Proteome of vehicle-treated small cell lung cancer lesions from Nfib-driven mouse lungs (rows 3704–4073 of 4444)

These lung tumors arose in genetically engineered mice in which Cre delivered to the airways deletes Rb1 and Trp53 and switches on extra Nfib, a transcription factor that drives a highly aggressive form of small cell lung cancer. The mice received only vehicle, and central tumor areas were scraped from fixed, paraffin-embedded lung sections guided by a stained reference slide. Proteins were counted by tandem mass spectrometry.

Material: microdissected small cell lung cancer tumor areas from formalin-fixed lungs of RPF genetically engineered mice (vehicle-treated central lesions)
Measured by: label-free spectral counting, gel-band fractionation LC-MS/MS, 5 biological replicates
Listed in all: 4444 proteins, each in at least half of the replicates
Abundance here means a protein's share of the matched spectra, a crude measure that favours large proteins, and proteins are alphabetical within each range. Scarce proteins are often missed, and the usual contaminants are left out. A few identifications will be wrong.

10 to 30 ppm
Aatf
Abitram
Acad10
Acad8
Acsf3
Acss2
Adh1
Adipoq
Aebp1/Cpxm2
Aga
Aida
Ankrd28
Aoc3
Apaf1
Aplp2
Apob
Apom
Arb2a
Arl6ip4
Asap1
Ascc2
Atg5
Atl1
Atm
Bad
Bloc1s5
Bmi1
Bnip1
Bri3bp
C2cd4c
C8a
C9
Ca8
Camsap2
Camsap3
Cap2
Castor2/Castor1
Cc2d1a
Ccdc167
Ccdc25
Ccdc97
Ccnt1
Ccs
Cdkn2aipnl
Cgnl1
Chd2
Chd6
Chgb
Chkb
Chmp1a
Chmp1b1
Cic
Ckap2
Clasp2
Clpb
Clybl
Cnot10
Cnot8
Cnp
Cnrip1
Cntfr
Coa3
Coa6
Commd1
Commd6
Commd7
Coprs
Cops7b
Csnk1e
Cspg4
Cst3
Ctif
Ctsf
Cttnbp2
Custos
Cxcl15
Czib
Dctn6
Dda1
Dhrs7b
Diaph2
Dlg1/Dlg2
Dlg3
Dlgap4
Dnaja4
Dnm3
Dohh
Dpt
Drosha
Eif2ak2
Emc4
Emc6
Eps8l2
Ermp1
Esrp1
Exoc2
Fahd1
Fbxo2
Fbxo3
Fbxo7
Fdx1
Fech
Flywch2
Focad
Fundc2
Gabarapl2/Gabarapl1
Gabpb2
Galnt2
Gamt
Gan
Gca
Get4
Gla
Gm2a
Gng10
Gng5
Gpalpp1
Gpatch11
Grpel2
Gstz1
H2ac21
Hap1
Hax1
Herc2
Herc4
Hint3
Hmbox1/Hnf1b/Hnf1a
Hmgcr
Hsd17b7
Hspa12b
Hyi
Iah1
Ifi204/Ifi205a
Il1rap
Inip
Ints7
Irf3
Irgm1
Irgq
Itgam
Itm2b
Itpr1/Itpr2
Kansl1
Kat8
Kcnab2
Kdm3a
Kif27
Klc3
Klhdc10
Knstrn
Kti12
L1cam
Lama3
Lamb1
Lamc2
Lin28a
Lman2l
Loxl1
Lsm7
Ly6c1/Ly6c2
Ly6h
Lyz1
Madd
Mageh1
Mak16
Man2b2
Mapre3
Mast4/Mast1/Mast2
Mbl2
Mccc1
Med14
Med19
Med20
Med30
Med4
Memo1
Micos10
Mix23
Mlf2
Mmab
Mob4
Mov10
Mphosph10
Mpi
Mpo
Mpped2/Mpped1
Mrc1
Mrpl13
Mrpl22
Mrpl27
Mrpl37
Mrpl4
Mrpl44
Mrpl45
Mrpl46
Mrpl47
Mrpl48
Mrpl49
Mrpl9
Mrps12
Mrps24
Mrps27
Mrps33
Msto1
Mustn1
Mvb12b
Myl6b
Naa16
Naa30
Naaa
Napsa
Nat2
Nde1
Ndufaf3
Necap2
Nfatc2
Nfic
Nfu1
Niban1
Nisch
Nol7
Nop9
Nqo2
Nrm
Ntpcr
Odf2l
Ormdl3/Ormdl2
P3h1
Parg
Parp12
Pcsk1n
Pde4d
Pde4dip
Pdk1/Pdk2
Pdlim3
Pdrg1
Pex5l
Pigt
Pih1d1
Plekho2
Plpp1
Plscr1
Plxdc2
Pmm1
Pnpt1
Pofut1
Polr2l
Ppan
Ppfia2
Ppil3
Ppp3cb
Ppp6r2
Prkab1/Prkab2
Prkrip1
Psmg2
Ptcd3
Ptgr2
Q3TQI7 – Splicing factor C9orf78 homolog
Q8R3Y5 – Uncharacterized protein C19orf47 homolog
Q8VE95 – UPF0598 protein C8orf82 homolog
Q9CYI0 – Protein Njmu-R1
Rab12
Rab24
Rab31
Rabggtb
Rbm12b2/Rbm12b1
Rbm19
Rbm4b
Renbp
Rer1
Rexo2
Rfk
Rhoc
Ric8a
Ring1
Riox1
Rnf126
Rpap1
Rps19bp1
Rrp7a
Samd4b
Scai
Scfd2
Scpep1
Sec14l2
Selenok
Sfr1
Sh3gl2
Shfl
Shoc2
Slc9a1
Smpd3
Smpd4
Snip1
Snrnp27
Snx15
Sorbs3
Sort1
Sos1
Sox2/Sox3/Sox21/…
Spcs1
Spcs3
Sqstm1
Srfbp1
Srpk2
Ssh2
Ssna1
Stk26
Stk3
Stx18
Stx3
Stx4
Sugp1
Sumf2
Supt4h1b/Supt4h1a
Sv2a
Syngr3
Szrd1
Taf5
Tamm41
Taok2
Tap1
Tapt1
Tbc1d17
Tbc1d4
Tcf3
Thoc3
Thy1
Tipin
Tma7
Tmem109
Tmod1
Tmx2
Tnrc6b
Tor1a
Tor1b
Tpmt
Tprkb
Trabd
Trim2
Tsc22d1
Tsen34
Tspan31
Tspan6
Tubgcp6
Txndc9
Ube2c
Ube2s
Ube3c
Ubqln4
Unc119
Uqcc3
Uqcc5
Uri1
Utp20
Vamp7
Vps4a
Vps50
Vwa1
Vwa8
Washc1
Wdr3
Wdr44
Xirp2
Yif1b
Zcrb1
Zmym2
Zmynd11
Znf532
Znf687